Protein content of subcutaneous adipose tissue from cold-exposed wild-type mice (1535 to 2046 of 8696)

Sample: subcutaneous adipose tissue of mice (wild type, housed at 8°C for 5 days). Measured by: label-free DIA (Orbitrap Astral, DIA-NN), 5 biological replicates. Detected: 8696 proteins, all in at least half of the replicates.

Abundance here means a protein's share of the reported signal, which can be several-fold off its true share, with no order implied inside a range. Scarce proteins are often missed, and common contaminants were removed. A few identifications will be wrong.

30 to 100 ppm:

| gene | protein id |
| --- | --- |
| Abce1 | P61222 |
| Abcf1 | Q6P542 |
| Abhd15 | Q5F2F2 |
| Acaa1b | Q8VCH0 |
| Acacb | E9Q4Z2 |
| Acad8 | Q9D7B6 |
| Ace | P09470 |
| Acp5 | Q05117 |
| Acsl4 | Q9QUJ7 |
| Actn2 | Q9JI91 |
| Acy3 | Q91XE4 |
| Acyp1 | P56376 |
| Adam10 | O35598 |
| Add1 | Q9QYC0 |
| Add3 | Q9QYB5 |
| Adissp | Q9D1K7 |
| Adrm1 | Q9JKV1 |
| Aebp1 | Q640N1 |
| Afg3l2 | Q8JZQ2 |
| Ahsa1 | Q8BK64 |
| Aimp2 | Q8R010 |
| Ak1 | Q9R0Y5 |
| Akap1 | O08715 |
| Akap12 | Q9WTQ5 |
| Akr1b7 | P21300 |
| Alcam | Q61490 |
| Alg5 | Q9DB25 |
| Alg9 | Q8VDI9 |
| Alox5ap | P30355 |
| Alyref | O08583 |
| Ank1 | Q02357 |
| Aox1 | O54754 |
| Ap1m1 | P35585 |
| Ap3d1 | O54774 |
| Ap3m1 | Q9JKC8 |
| Apex1 | P28352 |
| Apip | Q9WVQ5 |
| Apoo | Q9DCZ4 |
| Appl1 | Q8K3H0 |
| Arhgef12 | Q8R4H2 |
| Arhgef40 | Q3UPH7 |
| Arl1 | P61211 |
| Arl3 | Q9WUL7 |
| Armt1 | A6H630 |
| Atf1 | P81269 |
| Atg7 | Q9D906 |
| Atp5f1d | Q9D3D9 |
| Atp5if1 | O35143 |
| Atp6v0d1 | P51863 |
| Bckdk | O55028 |
| Bcr | Q6PAJ1 |
| Btf3l4 | Q9CQH7 |
| Btnl9 | Q8BJE2 |
| C7 | D3YXF5 |
| Calu | O35887 |
| Caprin1 | Q60865 |
| Cbr3 | Q8K354 |
| Cbx1 | P83917 |
| Ccdc9 | Q8VC31 |
| Cd163 | Q2VLH6 |
| Cd5l | Q9QWK4 |
| Cd68 | P31996 |
| Cdc23 | Q8BGZ4 |
| Cdc42bpb | Q7TT50 |
| Cdh5 | P55284 |
| Cdk5 | P49615 |
| Cds2 | Q99L43 |
| Celf2 | Q9Z0H4 |
| Cenpv | Q9CXS4 |
| Cers2 | Q924Z4 |
| Chmp2a | Q9DB34 |
| Chmp3 | Q9CQ10 |
| Chmp4b | Q9D8B3 |
| Ckap4 | Q8BMK4 |
| Clcn7 | O70496 |
| Clec3b | P43025 |
| Clu | Q06890 |
| Cmas | Q99KK2 |
| Cmpk2 | Q3U5Q7 |
| Cnp | P16330 |
| Col1a2 | Q01149 |
| Commd7 | Q8BG94 |
| Cope | O89079 |
| Cops5 | O35864 |
| Cops7a | Q9CZ04 |
| Coro7 | Q9D2V7 |
| Cpn2 | Q9DBB9 |
| Cpsf1 | Q9EPU4 |
| Cr1l | Q64735 |
| Crip2 | Q9DCT8 |
| Cryl1 | Q99KP3 |
| Csde1 | Q91W50 |
| Cse1l | Q9ERK4 |
| Csnk1a1 | Q8BK63 |
| Ctbp1 | O88712 |
| Ctbp2 | P56546 |
| Cth | Q8VCN5 |
| Ctnnb1 | Q02248 |
| Ctnnd1 | P30999 |
| Ctps2 | P70303 |
| Ctsa | P16675 |
| Cul1 | Q9WTX6 |
| Cul3 | Q9JLV5 |
| Cul5 | Q9D5V5 |
| Cwc15 | Q9JHS9 |
| Cygb | Q9CX80 |
| Cyp20a1 | Q8BKE6 |
| Czib | Q8BHG2 |
| Dcps | Q9DAR7 |
| Dctn2 | Q99KJ8 |
| Dctn3 | Q9Z0Y1 |
| Ddo | Q922Z0 |
| Ddt | O35215 |
| Ddx21 | Q9JIK5 |
| Des | P31001 |
| Dguok | Q9QX60 |
| Dhcr7 | O88455 |
| Dhx15 | O35286 |
| Dlg1 | Q811D0 |
| Dnajb11 | Q99KV1 |
| Dnajc5 | P60904 |
| Dnm1 | P39053 |
| Dock7 | Q8R1A4 |
| Dock9 | Q8BIK4 |
| Dpm1 | O70152 |
| Dync1li2 | Q6PDL0 |
| Dysf | Q9ESD7 |
| Echdc3 | Q9D7J9 |
| Ecm1 | Q61508 |
| Eea1 | Q8BL66 |
| Eef1d | P57776 |
| Efemp1 | Q8BPB5 |
| Eftud2 | O08810 |
| Eif1 | P48024 |
| Eif2s2 | Q99L45 |
| Eif3h | Q91WK2 |
| Eif4g2 | Q62448 |
| Eif4h | Q9WUK2 |
| Eif5 | P59325 |
| Elmod2 | Q8BGF6 |
| Elob | P62869 |
| Emc1 | Q8C7X2 |
| Emc2 | Q9CRD2 |
| Emc7 | Q9EP72 |
| Emc8 | O70378 |
| Ephb4 | P54761 |
| Epn1 | Q80VP1 |
| Erlec1 | Q8VEH8 |
| Ero1a | Q8R180 |
| Etf1 | Q8BWY3 |
| Etfrf1 | Q91V16 |
| Exoc5 | Q3TPX4 |
| Faf2 | Q3TDN2 |
| Fam162a | Q9D6U8 |
| Fbl | P35550 |
| Fcgr2 | P08101 |
| Fdps | Q920E5 |
| Fermt3 | Q8K1B8 |
| Fkbp5 | Q64378 |
| Fkbp8 | O35465 |
| Fkbp9 | Q9Z247 |
| Flnc | Q8VHX6 |
| Fmnl2 | A2APV2 |
| Fn3krp | Q8K274 |
| Fry | E9Q8I9 |
| Fxr1 | Q61584 |
| Gak | Q99KY4 |
| Galk2 | Q68FH4 |
| Gamt | O35969 |
| Gart | Q64737 |
| Gba1 | P17439 |
| Gcdh | Q60759 |
| Gcn1 | E9PVA8 |
| Gfpt1 | P47856 |
| Gfus | P23591 |
| Ggt5 | Q9Z2A9 |
| Gimap4 | Q99JY3 |
| Gk | Q64516 |
| Glg1 | Q61543 |
| Glo1 | Q9CPU0 |
| Gmppb | Q8BTZ7 |
| Gmps | Q3THK7 |
| Gng2 | P63213 |
| Gnpda1 | O88958 |
| Golga5 | Q9QYE6 |
| Gopc | Q8BH60 |
| Gorasp2 | Q99JX3 |
| Gpc1 | Q9QZF2 |
| Gphn | Q8BUV3 |
| Grpel1 | Q99LP6 |
| Gsr | P47791 |
| Gstt3 | Q99L20 |
| Hars2 | Q99KK9 |
| Hdac1 | O09106 |
| Heph | Q9Z0Z4 |
| Hm13 | Q9D8V0 |
| Hmox2 | O70252 |
| Hnrnpa0 | Q9CX86 |
| Hycc2 | Q8C729 |
| Ide | Q9JHR7 |
| Igf2r | Q07113 |
| Igkv12-41 | P01635 |
| Ikbip | Q9DBZ1 |
| Il1rap | Q61730 |
| Inf2 | Q0GNC1 |
| Inpp1 | P49442 |
| Ipo5 | Q8BKC5 |
| Ipo7 | Q9EPL8 |
| Iscu | Q9D7P6 |
| Ist1 | Q9CX00 |
| Itgb3 | O54890 |
| Itih1 | Q61702 |
| Itpr1 | P11881 |
| Itpr2 | Q9Z329 |
| Itsn2 | Q9Z0R6 |
| Kank2 | Q8BX02 |
| Kpna4 | O35343 |
| Kyat3 | Q71RI9 |
| Lamtor3 | O88653 |
| Lars1 | Q8BMJ2 |
| Lbp | Q61805 |
| Lbr | Q3U9G9 |
| Lgals12 | Q91VD1 |
| Lgals3bp | Q07797 |
| Lhpp | Q9D7I5 |
| Lima1 | Q9ERG0 |
| Lipa | Q9Z0M5 |
| Lmnb2 | P21619 |
| Lrba | Q9ESE1 |
| Lrch3 | Q8BVU0 |
| Lrrc40 | Q9CRC8 |
| Magt1 | Q9CQY5 |
| Map2k1 | P31938 |
| Marchf5 | Q3KNM2 |
| Marcks | P26645 |
| Mars1 | Q68FL6 |
| Mat1a | Q91X83 |
| Matr3 | Q8K310 |
| Mbnl2 | Q8C181 |
| Mettl26 | Q9DCS2 |
| Mettl9 | Q9EPL4 |
| Mical2 | Q8BML1 |
| Micos10 | Q7TNS2 |
| Mif | P34884 |
| Mlycd | Q99J39 |
| Mob1b/Mob1a | Q8BPB0 |
| Mogat1 | Q91ZV4 |
| Mpdz | Q8VBX6 |
| Mpst | Q99J99 |
| Mri1 | Q9CQT1 |
| Mrpl22 | Q8BU88 |
| Msrb3 | Q8BU85 |
| Mt-Cyb | P00158 |
| Mtch1 | Q791T5 |
| Mtnd1 | P03888 |
| Mtnd4 | P03911 |
| Mtnd5 | P03921 |
| Mttp | O08601 |
| Mycbp2 | Q7TPH6 |
| Mydgf | Q9CPT4 |
| Myg1 | Q9JK81 |
| Myh10 | Q61879 |
| Myh14 | Q6URW6 |
| Myo1b | P46735 |
| Myo6 | Q64331 |
| Myof | Q69ZN7 |
| Naaa | Q9D7V9 |
| Naca | P70670 |
| Nans | Q99J77 |
| Napa | Q9DB05 |
| Ndrg2 | Q9QYG0 |
| Ndufb8 | Q9D6J5 |
| Ndufb9 | Q9CQJ8 |
| Ndufs6 | P52503 |
| Ndufs8 | Q8K3J1 |
| Nefm | P08553 |
| Negr1 | Q80Z24 |
| Nfs1 | Q9Z1J3 |
| Nherf2 | Q9JHL1 |
| Nhlrc2 | Q8BZW8 |
| Niban1 | Q3UW53 |
| Nif3l1 | Q9EQ80 |
| Nifk | Q91VE6 |
| Nit1 | Q8VDK1 |
| Nlrx1 | Q3TL44 |
| Nmi | O35309 |
| Npc2 | Q9Z0J0 |
| Npr1 | P18293 |
| Nqo2 | Q9JI75 |
| Nrbp1 | Q99J45 |
| Nrdc | Q8BHG1 |
| Nucb1 | Q02819 |
| Nudc | O35685 |
| Nudt12 | Q9DCN1 |
| Nudt13 | Q8JZU0 |
| Nudt19 | P11930 |
| Nudt7 | Q99P30 |
| Nup210 | Q9QY81 |
| Nup93 | Q8BJ71 |
| Nup98 | Q6PFD9 |
| Nutf2 | P61971 |
| Ormdl3 | Q9CPZ6 |
| Osbp | Q3B7Z2 |
| Osbpl11 | Q8CI95 |
| Osbpl9 | A2A8Z1 |
| Otc | P11725 |
| P01638 | P01638 |
| P01646 | P01646 |
| P18528 | P18528 |
| P4ha1 | Q60715 |
| Pafah1b2 | Q61206 |
| Palld | Q9ET54 |
| Palm | Q9Z0P4 |
| Pank4 | Q80YV4 |
| Papss2 | O88428 |
| Parp3 | Q3ULW8 |
| Parp9 | Q8CAS9 |
| Pcyt1a | P49586 |
| Pdcd10 | Q8VE70 |
| Pde2a | Q922S4 |
| Pde3b | Q61409 |
| Pdlim1 | O70400 |
| Pdlim5 | Q8CI51 |
| Pdxdc1 | Q99K01 |
| Pecr | Q99MZ7 |
| Pex16 | Q91XC9 |
| Pfkm | P47857 |
| Pgam2 | O70250 |
| Pgm2 | Q7TSV4 |
| Pgm3 | Q9CYR6 |
| Phkb | Q7TSH2 |
| Plaa | P27612 |
| Plcd1 | Q8R3B1 |
| Plcg1 | Q62077 |
| Plgrkt | Q9D3P8 |
| Plod3 | Q9R0E1 |
| Plpp3 | Q99JY8 |
| Plscr3 | Q9JIZ9 |
| Plvap | Q91VC4 |
| Pmpcb | Q9CXT8 |
| Pnpt1 | Q8K1R3 |
| Pofut1 | Q91ZW2 |
| Poglut3 | G5E897 |
| Polr2c | P97760 |
| Pon1 | P52430 |
| Ppa2 | Q91VM9 |
| Ppic | P30412 |
| Ppid | Q9CR16 |
| Ppm1a | P49443 |
| Ppm1f | Q8CGA0 |
| Ppp1r7 | Q3UM45 |
| Ppp2r5c | Q60996 |
| Preb | Q9WUQ2 |
| Prmt1 | Q9JIF0 |
| Prnp | P04925 |
| Prrc1 | Q3UPH1 |
| Prune1 | Q8BIW1 |
| Psap | Q61207 |
| Psma5 | Q9Z2U1 |
| Psmb10 | O35955 |
| Ptbp3 | Q8BHD7 |
| Ptges | Q9JM51 |
| Ptges2 | Q8BWM0 |
| Ptpn6 | P29351 |
| Pycr3 | Q9DCC4 |
| Q91WE4 | Q91WE4 |
| Qars1 | Q8BML9 |
| Rab8b | P61028 |
| Rab9a | Q9R0M6 |
| Rad23b | P54728 |
| Raly | Q64012 |
| Rap1gds1 | E9Q912 |
| Rarres2 | Q9DD06 |
| Rbbp7 | Q60973 |
| Rbbp9 | O88851 |
| Rbms1 | Q91W59 |
| Rbmxl1 | Q91VM5 |
| Rbp4 | Q00724 |
| Rbx1 | P62878 |
| Renbp | P82343 |
| Reps2 | Q80XA6 |
| Rer1 | Q9CQU3 |
| Retsat | Q64FW2 |
| Rmdn1 | Q9DCV4 |
| Rmdn3 | Q3UJU9 |
| Rpl13a | P19253 |
| Rpl24 | Q8BP67 |
| Rpl29 | P47915 |
| Rpl38 | Q9JJI8 |
| Rps17 | P63276 |
| Rps21 | Q9CQR2 |
| Rps23 | P62267 |
| Rps29 | P62274 |
| Rraga | Q80X95 |
| RtcA | Q9D7H3 |
| Rtn2 | O70622 |
| RTRAF | Q9CQE8 |
| Ruvbl2 | Q9WTM5 |
| S100a16 | Q9D708 |
| Sae1 | Q9R1T2 |
| Sardh | Q99LB7 |
| Sat2 | Q6P8J2 |
| Sc5d | O88822 |
| Scamp3 | O35609 |
| Scrn3 | Q3TMH2 |
| Sec23b | Q9D662 |
| Sec62 | Q8BU14 |
| Sec63 | Q8VHE0 |
| Selenop | P70274 |
| Serbp1 | Q9CY58 |
| Set | Q9EQU5 |
| Sf3b3 | Q921M3 |
| Sgcb | P82349 |
| Sh3bgrl | Q9JJU8 |
| Sh3bgrl3 | Q91VW3 |
| Shpk | Q9D5J6 |
| Sirt2 | Q8VDQ8 |
| Slc1a3 | P56564 |
| Slc25a35 | Q5SWT3 |
| Slc43a3 | A2AVZ9 |
| Slc7a10 | P63115 |
| Slmap | Q3URD3 |
| Smoc1 | Q8BLY1 |
| Snrnp70 | Q62376 |
| Snrpa | Q62189 |
| Snrpd2 | P62317 |
| Snrpg | P62309 |
| Sntb2 | Q61235 |
| Snx9 | Q91VH2 |
| Sparc | P07214 |
| Spcs1 | Q9D958 |
| Srp54 | P14576 |
| Srp68 | Q8BMA6 |
| Ssbp1 | Q9CYR0 |
| Ssr1 | Q9CY50 |
| Stat3 | P42227 |
| Stat6 | P52633 |
| Stoml2 | Q99JB2 |
| Stx7 | O70439 |
| Stxbp3 | Q60770 |
| Sugt1 | Q9CX34 |
| Supt16h | Q920B9 |
| Surf4 | Q64310 |
| Swap70 | Q6A028 |
| Syne2 | Q6ZWQ0 |
| Tap2 | P36371 |
| Tbcd | Q8BYA0 |
| Tbce | Q8CIV8 |
| Tbl2 | Q9R099 |
| Tcea1 | P10711 |
| Tcn2 | O88968 |
| Tecpr1 | Q80VP0 |
| Tfam | P40630 |
| Tgm2 | P21981 |
| Thbs1 | P35441 |
| Thnsl2 | Q80W22 |
| Thrap3 | Q569Z6 |
| Thy1 | P01831 |
| Tjp1 | P39447 |
| Tkfc | Q8VC30 |
| Tm9sf4 | Q8BH24 |
| Tmed3 | Q78IS1 |
| Tmem11 | Q8BK08 |
| Tmem245 | B1AZA5 |
| Tmlhe | Q91ZE0 |
| Tmod3 | Q9JHJ0 |
| Tnks1bp1 | P58871 |
| Tnpo1 | Q8BFY9 |
| Tns2 | Q8CGB6 |
| Tomm20 | Q9DCC8 |
| Tomm40 | Q9QYA2 |
| Top2b | Q64511 |
| Tor1aip1 | Q921T2 |
| Tpst2 | O88856 |
| Tra2b | P62996 |
| Trappc1 | Q5NCF2 |
| Trappc10 | Q3TLI0 |
| Trappc4 | Q9ES56 |
| Trappc5 | Q9CQA1 |
| Trim28 | Q62318 |
| Trim56 | Q80VI1 |
| Trnt1 | Q8K1J6 |
| Ttc39b | Q8BYY4 |
| Txnrd2 | Q9JLT4 |
| U2af2 | P26369 |
| U2surp | Q6NV83 |
| Uap1l1 | Q3TW96 |
| Uba2 | Q9Z1F9 |
| Ube2h | P62257 |
| Ube2k | P61087 |
| Ubxn1 | Q922Y1 |
| Ufd1 | P70362 |
| Ufl1 | Q8CCJ3 |
| Ufm1 | P61961 |
| Ufsp2 | Q99K23 |
| Ugt1a6 | Q64435 |
| Upf1 | Q9EPU0 |
| Uvrag | Q8K245 |
| Vars1 | Q9Z1Q9 |
| Vars2 | Q3U2A8 |
| Virma | A2AIV2 |
| Vkorc1l1 | Q6TEK5 |
| Vnn1 | Q9Z0K8 |
| Vps13c | Q8BX70 |
| Vps25 | Q9CQ80 |
| Vps36 | Q91XD6 |
| Vps4a | Q8VEJ9 |
| Vps4b | P46467 |
| Vtn | P29788 |
| Washc4 | Q3UMB9 |
| Xpo1 | Q6P5F9 |
| Zyx | Q62523 |